**APZ42_031391 S-phase kinase-associated protein in Daphnia magna [A0A0P6ESR7]**

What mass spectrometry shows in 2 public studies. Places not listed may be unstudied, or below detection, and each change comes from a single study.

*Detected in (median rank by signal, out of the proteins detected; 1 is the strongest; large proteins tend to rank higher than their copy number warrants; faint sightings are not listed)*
gut: #810 of 5000 (1 study)
whole body: #970 of 4400 (1 study)
whole organism: #1000 of 2300 (1 study)